Proteome of Plasmodium berghei-infected salivary glands from female Anopheles gambiae (1 to 298 of 2988)

Female Anopheles gambiae mosquitoes were fed on mice infected with a GFP-expressing Plasmodium berghei rodent malaria parasite. Mosquitoes with fluorescent sporozoites in their salivary glands were selected, and the glands were dissected 21 days after infection and pooled. Sporozoites, the stage that starts infection in a vertebrate, invade the glands and wait in the secretory cavities until the mosquito bites.

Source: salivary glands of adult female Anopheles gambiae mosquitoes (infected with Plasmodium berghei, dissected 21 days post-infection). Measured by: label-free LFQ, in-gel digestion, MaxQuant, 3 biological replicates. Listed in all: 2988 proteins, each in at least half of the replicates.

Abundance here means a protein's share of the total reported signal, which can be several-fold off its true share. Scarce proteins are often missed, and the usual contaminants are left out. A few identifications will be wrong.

rank	gene	description	matched species	share (%)
1	AGAP000607	salivary gland protein 1-like 3	Anopheles gambiae	8.8
2	AgaP_AGAP011026	Apyrase	Anopheles gambiae	8.4
3	AGAP006421	antigen 5 related protein 1	Anopheles gambiae	5.9
4	D7r4	Short form salivary protein D7R4	Anopheles gambiae	3.8
5	AGAP000609	salivary gland protein 1-like 5	Anopheles gambiae	3.8
6	SG1f	Saglin	Anopheles gambiae	3.4
7	AGAP008284	D7 short form salivary protein	Anopheles gambiae	3
8	AGAP000548	salivary gland protein 1-like 2	Anopheles gambiae	2.9
9	AGAP008215	salivary gland protein 7-like	Anopheles gambiae	2.8
10	AgaP_AGAP000150	Salivary protein gSG6	Anopheles gambiae	2.5
11	AGAP013724	salivary gland protein 7-like 3	Anopheles gambiae	2.2
12	D7L2	Long form salivary protein D7L2	Anopheles gambiae	2.1
13	D7r2	Short form salivary protein D7R2	Anopheles gambiae	1.9
14	AGAP000612	salivary gland protein 1	Anopheles gambiae	1.7
15	AGAP000611	salivary gland protein 1-like 4	Anopheles gambiae	1.5
16	Act5C	Actin-5C	Anopheles gambiae	1.1
17	MAL1	Salivary alpha-glucosidase	Anopheles gambiae	0.94
18	AGAP008216	salivary gland protein 7	Anopheles gambiae	0.86
19	D7L1	Long form salivary protein D7L1	Anopheles gambiae	0.83
20	AGAP002014	leucyl-tRNA synthetase	Anopheles gambiae	0.83
21	AGAP009917		Anopheles gambiae	0.8
22	AGAP011286	optic atrophy protein 1	Anopheles gambiae	0.73
23	AGAP009918		Anopheles gambiae	0.73
24	AGAP007347	Lysozyme c-1	Anopheles gambiae	0.62
25	AGAP012885	Histone H4	Anopheles gambiae	0.59
26	AGAP011827	acetyl-CoA acyltransferase	Anopheles gambiae	0.55
27	AGAP011971	Ser/Thr protein phosphatase/nucleotidase	Anopheles gambiae	0.48
28	AgaP_AGAP001374	Salivary protein TRIO	Anopheles gambiae	0.46
29	AGAP009974	Anopheline antiplatelet protein	Anopheles gambiae	0.45
30	AGAP007406	Elongation factor 1-alpha	Anopheles gambiae	0.44
31	AGAP010929	tubulin beta-chain	Anopheles gambiae	0.41
32	AGAP010591	40S ribosomal protein S20	Anopheles gambiae	0.38
33	AGAP012081	F-type H+-transporting ATPase subunit beta	Anopheles gambiae	0.37
34	AGAP029195	Heme peroxidase 12	Anopheles gambiae	0.36
35	AGAP004334	salivary gland protein 5	Anopheles gambiae	0.33
36	AGAP002518	delta-1-pyrroline-5-carboxylate synthetase	Anopheles gambiae	0.33
37	COII	Cytochrome c oxidase subunit 2	Anopheles gambiae	0.31
38	AGAP009623	glyceraldehyde 3-phosphate dehydrogenase	Anopheles gambiae	0.3
39	AGAP005134	F-type H+-transporting ATPase subunit alpha	Anopheles gambiae	0.28
40	AGAP012199	Histone H2B	Anopheles gambiae	0.28
41	PBANKA_1231000	40S ribosomal protein S11, putative	Plasmodium berghei	0.27
42	AGAP007480	cytochrome P450	Anopheles gambiae	0.26
43	AGAP012056	cofilin	Anopheles gambiae	0.26
44	AGAP008727	cytochrome c oxidase subunit 4, mitochondrial precursor	Anopheles gambiae	0.26
45	AGAP001219	tubulin alpha-4A chain	Anopheles gambiae	0.25
46	AGAP005427	60S ribosomal protein L28	Anopheles gambiae	0.24
47	AGAP012895	Histone H2A	Anopheles gambiae	0.23
48	AGAP011896	60S ribosomal protein L31	Anopheles gambiae	0.23
49	AGAP005046	60S ribosomal protein L22	Anopheles gambiae	0.23
50	RpS26	Small ribosomal subunit protein eS26	Anopheles gambiae	0.23
51	AGAP000616	26S proteasome regulatory subunit T5	Anopheles gambiae	0.21
52	AGAP011424	40S ribosomal protein S16	Anopheles gambiae	0.2
53	RpS13	Small ribosomal subunit protein uS15	Anopheles gambiae	0.19
54	AGAP006782	ADP,ATP carrier protein 1	Anopheles gambiae	0.19
55	AGAP000462	peptidyl-prolyl isomerase F (cyclophilin D)	Anopheles gambiae	0.19
56	AGAP011173	60S ribosomal protein L11	Anopheles gambiae	0.18
57	RpS7	Small ribosomal subunit protein eS7	Anopheles gambiae	0.17
58	D7r3	Short form salivary protein D7R3	Anopheles gambiae	0.17
59	AGAP007852	aconitate hydratase 1 / homoaconitase	Anopheles gambiae	0.17
60	AGAP009324	60S ribosomal protein L34	Anopheles gambiae	0.17
61	Vha68-2	V-type proton ATPase catalytic subunit A	Anopheles gambiae	0.16
62	AGAP007939	starch phosphorylase	Anopheles gambiae	0.16
63	AGAP003279	superkiller protein 3	Anopheles gambiae	0.16
64	AGAP028693	40S ribosomal protein S18	Anopheles gambiae	0.16
65	AGAP011687	60S ribosomal protein L27	Anopheles gambiae	0.16
66	AGAP000739	40S ribosomal protein S10	Anopheles gambiae	0.16
67	AGAP012284	60S ribosomal protein L18a	Anopheles gambiae	0.16
68	AGAP004349	unspecified product	Anopheles gambiae	0.16
69	RpS11	Small ribosomal subunit protein uS17	Anopheles gambiae	0.16
70	AGAP002122	60S ribosomal protein L32	Anopheles gambiae	0.15
71	AGAP010216	60S ribosomal protein L25	Anopheles gambiae	0.15
72	AGAP012990	40S ribosomal protein S23	Anopheles gambiae	0.15
73	AGAP012407	protein disulfide-isomerase A1	Anopheles gambiae	0.14
74	AGAP005822	unspecified product	Anopheles gambiae	0.14
75	AGAP001151	14-3-3 protein epsilon	Anopheles gambiae	0.14
76	AGAP001903	NAD-dependent malate dehydrogenase	Anopheles gambiae	0.14
77	AGAP004192	heat shock 70kDa protein 5	Anopheles gambiae	0.13
78	AGAP012138	60S ribosomal protein L21	Anopheles gambiae	0.13
79	RpS17	Small ribosomal subunit protein eS17	Anopheles gambiae	0.13
80	BIP	Endoplasmic reticulum chaperone BIP	Plasmodium berghei	0.13
81	AGAP002306	60S ribosomal protein L4	Anopheles gambiae	0.13
82	AGAP007157	40S ribosomal protein S27	Anopheles gambiae	0.13
83	AGAP000541	40S ribosomal protein S15a	Anopheles gambiae	0.13
84	AGAP004462	40S ribosomal protein S25	Anopheles gambiae	0.12
85	AGAP007523	myosin heavy chain	Anopheles gambiae	0.12
86	AGAP002468	60S ribosomal protein L26	Anopheles gambiae	0.12
87	AGAP001424	heat shock protein 90kDa beta	Anopheles gambiae	0.12
88	AGAP006102	unspecified product	Anopheles gambiae	0.12
89	AGAP010510	Tubulin beta chain	Anopheles gambiae	0.11
90	AGAP008916	60S ribosomal protein L7	Anopheles gambiae	0.11
91	AGAP013742	40S ribosomal protein S27a	Anopheles gambiae	0.11
92	AGAP005061	40S ribosomal protein S9	Anopheles gambiae	0.11
93	AGAP002076	heat shock 70kDa protein 1/8	Anopheles gambiae	0.11
94	AGAP012014	ADP-ribosylation factor 1	Anopheles gambiae	0.11
95	AGAP007784	unspecified product	Anopheles gambiae	0.11
96	RpL17	Large ribosomal subunit protein uL22	Anopheles gambiae	0.1
97	AGAP002884	V-type H+-transporting ATPase subunit B	Anopheles gambiae	0.1
98	AGAP000562	unspecified product	Anopheles gambiae	0.1
99	Hsp83	Heat shock protein 83	Anopheles gambiae	0.1
100	RpL18	Large ribosomal subunit protein eL18	Anopheles gambiae	0.1
101	AGAP006371	amyrel	Anopheles gambiae	0.1
102	AGAP011706	60S ribosomal protein L27a	Anopheles gambiae	0.1
103	AGAP009441	elongation factor 2	Anopheles gambiae	0.099
104	AGAP009031	60S ribosomal protein L5	Anopheles gambiae	0.098
105	AGAP008268	Maternal tudor protein	Anopheles gambiae	0.098
106	AGAP005131	40S ribosomal protein S24	Anopheles gambiae	0.097
107	AGAP004890	ribose-phosphate pyrophosphokinase	Anopheles gambiae	0.095
108	AGAP011284	Eukaryotic translation initiation factor 5A	Anopheles gambiae	0.095
109	AGAP002919	40S ribosomal protein S6	Anopheles gambiae	0.093
110	AGAP010173	guanine nucleotide-binding protein subunit beta-like protein	Anopheles gambiae	0.093
111	AGAP001805	60S ribosomal protein L13	Anopheles gambiae	0.093
112	AGAP011777	Small ribosomal subunit protein uS2	Anopheles gambiae	0.093
113	AGAP003816	60S ribosomal protein L30	Anopheles gambiae	0.092
114	AGAP010347	copper-zinc superoxide dismutase 3	Anopheles gambiae	0.092
115	AGAP009861	Profilin protein	Anopheles gambiae	0.089
116	AGAP002878	Cystatin-like protein	Anopheles gambiae	0.089
117	AGAP004596	pyruvate kinase	Anopheles gambiae	0.088
118	AGAP003168	Isocitrate dehydrogenase	Anopheles gambiae	0.087
119	AGAP001065	glycine hydroxymethyltransferase	Anopheles gambiae	0.087
120	AGAP011652	AAA family ATPase, CDC48 subfamily protein	Anopheles gambiae	0.086
121	AGAP029488	unspecified product	Anopheles gambiae	0.086
122	AGAP000433	Ras-related protein Rab-39B	Anopheles gambiae	0.085
123	AGAP005327	ribonuclease UK114	Anopheles gambiae	0.084
124	AGAP002437	40S ribosomal protein S8	Anopheles gambiae	0.084
125	AGAP009833	voltage-dependent anion-selective channel protein 2	Anopheles gambiae	0.083
126	AGAP007827	Enolase	Anopheles gambiae	0.083
127	AGAP003768	40S ribosomal protein S2	Anopheles gambiae	0.083
128	TRAP	Thrombospondin-related anonymous protein	Plasmodium berghei	0.082
129	AGAP005991	60S ribosomal protein L14	Anopheles gambiae	0.081
130	AGAP004146	Ras-related protein Rab-1A	Anopheles gambiae	0.081
131	AGAP001910	40S ribosomal protein S3	Anopheles gambiae	0.08
132	AGAP007642	ATP-dependent 6-phosphofructokinase	Anopheles gambiae	0.079
133	AGAP004653	electron transfer flavoprotein subunit beta, mitochondrial	Anopheles gambiae	0.079
134	AGAP010933	40S ribosomal protein S19	Anopheles gambiae	0.078
135	AGAP009865	NADH dehydrogenase (ubiquinone) 1 beta subcomplex 9	Anopheles gambiae	0.077
136	AGAP004396	acetyl-CoA hydrolase/transferase (Precursor)	Anopheles gambiae	0.075
137	AGAP006871	40S ribosomal protein S4	Anopheles gambiae	0.075
138	AGAP011629	dihydrolipoamide dehydrogenase	Anopheles gambiae	0.075
139	AGAP006099	ubiquinol-cytochrome c reductase core subunit 2	Anopheles gambiae	0.075
140	AGAP009502	unspecified product	Anopheles gambiae	0.074
141	AGAP011948	threonine 3-dehydrogenase	Anopheles gambiae	0.074
142	RpL8	Large ribosomal subunit protein uL2	Anopheles gambiae	0.073
143	AGAP012048	Citrate synthase	Anopheles gambiae	0.073
144	AGAP003592	60S ribosomal protein LP0	Anopheles gambiae	0.073
145	AGAP006821	acetyl-CoA acyltransferase 2	Anopheles gambiae	0.073
146	AGAP002858	Sodium/potassium-transporting ATPase subunit alpha	Anopheles gambiae	0.072
147	AGAP005781	glycine C-acetyltransferase	Anopheles gambiae	0.071
148	AGAP005227	unspecified product	Anopheles gambiae	0.07
149	PBANKA_0714300	small heat shock protein HSP20	Plasmodium berghei	0.07
150	RpL15	Large ribosomal subunit protein eL15	Anopheles gambiae	0.069
151	AGAP004395	nucleophosmin 3	Anopheles gambiae	0.069
152	D7r5	Short form salivary protein D7R5	Anopheles gambiae	0.068
153	PBANKA_1436600	inner membrane complex protein 1h	Plasmodium berghei	0.067
154	AGAP012515	F-type H+-transporting ATPase subunit f	Anopheles gambiae	0.065
155	RpS3A	Small ribosomal subunit protein eS1	Anopheles gambiae	0.065
156	AGAP005160	Ras homolog gene family, member A	Anopheles gambiae	0.065
157	AGAP006037	60S ribosomal protein L24	Anopheles gambiae	0.065
158	AGAP000792	Adenosylhomocysteinase	Anopheles gambiae	0.065
159	AGAP008724	mitochondrial cytochrome c oxidase subunit 5B isoform 1	Anopheles gambiae	0.065
160	AGAP009510	malate dehydrogenase	Anopheles gambiae	0.064
161	AGAP001064	Transmembrane emp24 domain-containing protein 10 precursor	Anopheles gambiae	0.064
162	AGAP011833	enoyl-CoA hydratase	Anopheles gambiae	0.063
163	AGAP007966	F-type H+-transporting ATPase subunit gamma	Anopheles gambiae	0.063
164	AGAP003321	glycine dehydrogenase	Anopheles gambiae	0.062
165	AGAP001312	succinyl-CoA synthetase alpha subunit	Anopheles gambiae	0.062
166	AGAP006686	spectrin alpha	Anopheles gambiae	0.062
167	AGAP009863	eukaryotic translation initiation factor 4A, isoform 2	Anopheles gambiae	0.062
168	AGAP010428	1,4-alpha-glucan branching enzyme	Anopheles gambiae	0.062
169	AGAP001911	60S ribosomal protein L6	Anopheles gambiae	0.061
170	AGAP004743	Transmembrane emp24 domain-containing protein	Anopheles gambiae	0.061
171	AGAP005558	peptidase (mitochondrial processing) beta	Anopheles gambiae	0.061
172	RpL7A	Large ribosomal subunit protein eL8	Anopheles gambiae	0.061
173	AGAP009652	NADH dehydrogenase (ubiquinone) 1 alpha subcomplex 13	Anopheles gambiae	0.061
174	AGAP006962	multiple inositol polyphosphate phosphatase	Anopheles gambiae	0.06
175	AGAP011054	thioredoxin peroxidase 2	Anopheles gambiae	0.06
176	AGAP009602	NADH dehydrogenase (ubiquinone) 1 beta subcomplex 6	Anopheles gambiae	0.059
177	AGAP004422	60S ribosomal protein L19	Anopheles gambiae	0.058
178	AGAP000943	chloride intracellular channel	Anopheles gambiae	0.058
179	AGAP009473	salivary secreted mucin 3	Anopheles gambiae	0.057
180	AGAP008988	Glutamine synthetase	Anopheles gambiae	0.057
181	AGAP003556	60S ribosomal protein L3	Anopheles gambiae	0.057
182	AGAP007841	F-type H+-transporting ATPase subunit delta	Anopheles gambiae	0.055
183	AGAP002503	4-coumarate:CoA ligase	Anopheles gambiae	0.054
184	AGAP007082	NADH dehydrogenase (ubiquinone) Fe-S protein 4	Anopheles gambiae	0.053
185	AGAP004904	Catalase	Anopheles gambiae	0.053
186	AGAP010024	unspecified product	Anopheles gambiae	0.052
187	AGAP007593	glycerol-3-phosphate dehydrogenase (NAD+)	Anopheles gambiae	0.051
188	AGAP002728	Isocitrate dehydrogenase	Anopheles gambiae	0.051
189	AGAP011161	transketolase	Anopheles gambiae	0.051
190	AGAP007088	peptidyl-prolyl cis-trans isomerase B (cyclophilin B)	Anopheles gambiae	0.051
191	AGAP011298	60S ribosomal protein L10a	Anopheles gambiae	0.05
192	AGAP005625	Class A Scavenger Receptor (SRCR domain) with Serine Protease domain.	Anopheles gambiae	0.049
193	AGAP010596	Alkaline phosphatase	Anopheles gambiae	0.049
194	AGAP007643	Tyrosine 3-monooxygenase/tryptophan 5-monooxygenase activation protein, beta polypeptide 2	Anopheles gambiae	0.049
195	AGAP003238	N-myc downstream regulated	Anopheles gambiae	0.049
196	AGAP002395	60S ribosomal protein L10-2	Anopheles gambiae	0.049
197	AGAP000170	NADH dehydrogenase (ubiquinone) Fe-S protein 7	Anopheles gambiae	0.048
198	AGAP012168	Rho GDP-dissociation inhibitor	Anopheles gambiae	0.048
199	AGAP005467	vigilin	Anopheles gambiae	0.048
200	AGAP000901	alanine transaminase	Anopheles gambiae	0.047
201	AGAP010895	spectrin beta	Anopheles gambiae	0.046
202	AGAP000165	glutathione transferase microsomal 1	Anopheles gambiae	0.045
203	AGAP009642	prohibitin 2	Anopheles gambiae	0.045
204	AGAP013400	unspecified product	Anopheles gambiae	0.044
205	AGAP008329	40S ribosomal protein S5	Anopheles gambiae	0.044
206	AGAP000883	elongation factor 1-gamma	Anopheles gambiae	0.044
207	AGAP002921	60S ribosomal protein L36	Anopheles gambiae	0.044
208	PBANKA_1133400	elongation factor 1-alpha	Plasmodium berghei	0.044
209	AGAP002499	Probable methylmalonate-semialdehyde/malonate-semialdehyde dehydrogenase [acylating], mitochondrial	Anopheles gambiae	0.044
210	AGAP028164	unspecified product	Anopheles gambiae	0.044
211	AGAP007297	NADH dehydrogenase (ubiquinone) 1 beta subcomplex 5	Anopheles gambiae	0.044
212	AGAP001874	Ras-related protein Rap-1A	Anopheles gambiae	0.043
213	AGAP002754	60S ribosomal protein L35a	Anopheles gambiae	0.043
214	AGAP006936	mitochondrial cytochrome c1 heme protein	Anopheles gambiae	0.042
215	AGAP001420	2,3-bisphosphoglycerate-dependent phosphoglycerate mutase	Anopheles gambiae	0.042
216	PBANKA_1326400	glyceraldehyde-3-phosphate dehydrogenase	Plasmodium berghei	0.042
217	AGAP009783	short/branched chain acyl-CoA dehydrogenase	Anopheles gambiae	0.041
218	AGAP005662	acyl-CoA dehydrogenase	Anopheles gambiae	0.041
219	AGAP001407	26S proteasome regulatory subunit T4	Anopheles gambiae	0.041
220	AGAP004212	calreticulin	Anopheles gambiae	0.041
221	AGAP010421	pyruvate dehydrogenase E1 component subunit beta	Anopheles gambiae	0.04
222	AGAP007393	protein disulfide isomerase family A, member 3	Anopheles gambiae	0.04
223	AgaP_AGAP004551	Gamma-interferon-inducible lysosomal thiol reductase-like protein	Anopheles gambiae	0.04
224	AGAP011828	Cathepsin L	Anopheles gambiae	0.04
225	PBANKA_1006200	sporozoite invasion-associated protein 1	Plasmodium berghei	0.04
226	AGAP003277	cathepsin D	Anopheles gambiae	0.039
227	AGAP001313	Muscular protein 20	Anopheles gambiae	0.039
228	AGAP008955	ubiquinol-cytochrome c reductase iron-sulfur subunit	Anopheles gambiae	0.039
229	AGAP001274	40S ribosomal protein S15	Anopheles gambiae	0.039
230	AGAP003656	Terribly reduced optic lobes, isoform B	Anopheles gambiae	0.038
231	AGAP009486	V-type H+-transporting ATPase 54 kD subunit	Anopheles gambiae	0.038
232	AGAP000396	thioredoxin peroxidase 1	Anopheles gambiae	0.038
233	AGAP010298	V-type H+-transporting ATPase subunit D	Anopheles gambiae	0.038
234	AGAP009508	60S ribosomal protein L9	Anopheles gambiae	0.037
235	AGAP004002	60 kDa heat shock protein, mitochondrial precursor	Anopheles gambiae	0.037
236	AGAP010876	molecular chaperone DnaK	Anopheles gambiae	0.037
237	AGAP011092	polyadenylate-binding protein	Anopheles gambiae	0.037
238	AGAP005009	Pyrroline-5-carboxylate reductase	Anopheles gambiae	0.037
239	AGAP004366	1-pyrroline-5-carboxylate dehydrogenase	Anopheles gambiae	0.037
240	AGAP012374	NADH dehydrogenase (ubiquinone) 1 beta subcomplex 3	Anopheles gambiae	0.036
241	AGAP011800	Transaldolase	Anopheles gambiae	0.036
242	AGAP001267	Adaptor-related protein complex 2, beta 1 subunit	Anopheles gambiae	0.036
243	AGAP012261	UDP-glucose 4-epimerase	Anopheles gambiae	0.036
244	AGAP008761	translocon-associated protein subunit gamma	Anopheles gambiae	0.036
245	AGAP006360	glutamate synthase (NADPH/NADH)	Anopheles gambiae	0.036
246	AGAP006766	nascent polypeptide-associated complex subunit alpha	Anopheles gambiae	0.035
247	AGAP010130	3,2-trans-enoyl-CoA isomerase mitochondrial	Anopheles gambiae	0.035
248	AGAP004744	succinyl-CoA ligase beta subunit	Anopheles gambiae	0.035
249	AGAP002931	ADP-ribosylation factor 2	Anopheles gambiae	0.035
250	AGAP001617	Ras-related protein Rab-7A	Anopheles gambiae	0.035
251	AGAP007780	NADH dehydrogenase (ubiquinone) 1 beta subcomplex 10	Anopheles gambiae	0.035
252	AGAP004940	unspecified product	Anopheles gambiae	0.035
253	AGAP008802	Phosphoglycerate kinase	Anopheles gambiae	0.035
254	AGAP012053	alpha,alpha-trehalase	Anopheles gambiae	0.034
255	AGAP008141	argininosuccinate lyase	Anopheles gambiae	0.034
256	AGAP001884	fumarate hydratase, class II	Anopheles gambiae	0.034
257	AGAP009685	aspartate aminotransferase, mitochondrial	Anopheles gambiae	0.034
258	AGAP011938	lamin	Anopheles gambiae	0.034
259	AGAP011354	methylglutaconyl-CoA hydratase	Anopheles gambiae	0.034
260	AGAP010961	cytochrome P450	Anopheles gambiae	0.034
261	AGAP001589	Methylthioribose-1-phosphate isomerase	Anopheles gambiae	0.033
262	PBANKA_0405200	T-complex protein 1 subunit beta, putative	Plasmodium berghei	0.033
263	AGAP004786	Pyruvate dehydrogenase E1 component subunit alpha	Anopheles gambiae	0.033
264	AGAP000720	neuronal cell adhesion molecule	Anopheles gambiae	0.033
265	AGAP007975	pyruvate dehydrogenase E2 component (dihydrolipoamide acetyltransferase)	Anopheles gambiae	0.033
266	AGAP013333	Phosphate carrier, mitochondrial	Anopheles gambiae	0.033
267	AGAP007208	NADH dehydrogenase (ubiquinone) 1 alpha subcomplex 11	Anopheles gambiae	0.032
268	PBANKA_0711900	heat shock protein 70	Plasmodium berghei	0.032
269	AGAP003069	signal peptidase, endoplasmic reticulum-type	Anopheles gambiae	0.032
270	AGAP029602	unspecified product	Anopheles gambiae	0.031
271	PBANKA_1231800	60S ribosomal protein L12, putative	Plasmodium berghei	0.031
272	AGAP000721	V-type H+-transporting ATPase subunit AC39	Anopheles gambiae	0.031
273	AGAP009176	fatty acid synthase, animal type	Anopheles gambiae	0.031
274	eIF3-S8	Eukaryotic translation initiation factor 3 subunit C	Anopheles gambiae	0.03
275	AGAP009210	unspecified product	Anopheles gambiae	0.03
276	AGAP004533	cathepsin B	Anopheles gambiae	0.03
277	AGAP001138	F-type H+-transporting ATPase subunit b	Anopheles gambiae	0.03
278	AGAP010257	60S ribosomal protein L13a	Anopheles gambiae	0.03
279	AGAP005845	V-type H+-transporting ATPase subunit C	Anopheles gambiae	0.03
280	AGAP001928	nucleosome assembly protein 1-like 1	Anopheles gambiae	0.03
281	AGAP009595	sodium/potassium-transporting ATPase subunit beta	Anopheles gambiae	0.03
282	PBANKA_1206900	tubulin beta chain, putative	Plasmodium berghei	0.03
283	AGAP007574	NADH dehydrogenase (ubiquinone) 1 beta subcomplex 7	Anopheles gambiae	0.03
284	AGAP003987	complement component 1 Q subcomponent-binding protein, mitochondrial	Anopheles gambiae	0.03
285	AGAP029473	unspecified product	Anopheles gambiae	0.03
286	Tctp	Translationally-controlled tumor protein homolog	Anopheles gambiae	0.03
287	AGAP000949	transmembrane emp24 domain-containing protein 3 precursor	Anopheles gambiae	0.029
288	AGAP012185	erythrocyte membrane protein band 4.1	Anopheles gambiae	0.029
289	AGAP029596	Calcium-transporting ATPase	Anopheles gambiae	0.029
290	AGAP010147	myosin heavy chain	Anopheles gambiae	0.029
291	AGAP005630	transitional endoplasmic reticulum ATPase	Anopheles gambiae	0.029
292	AGAP010156	ATP citrate lyase	Anopheles gambiae	0.029
293	AGAP010052	carbonic anhydrase	Anopheles gambiae	0.029
294	AGAP029194	unspecified product	Anopheles gambiae	0.029
295	AGAP005672	staphylococcal nuclease domain-containing protein 1	Anopheles gambiae	0.029
296	AGAP007786	isocitrate dehydrogenase (NAD+)	Anopheles gambiae	0.029
297	AGAP010792	NADH dehydrogenase (ubiquinone) 1 alpha subcomplex 9	Anopheles gambiae	0.029
298	AGAP011244	rRNA 2-O-methyltransferase fibrillarin	Anopheles gambiae	0.028

Mosquito saliva proteins lead the list: the SG1 family, apyrase, antigen 5-related protein 1, the D7 proteins and gSG6. The material is a mixture of mosquito tissue and sporozoites, so parasite proteins such as ribosomal protein S11 appear alongside host proteins.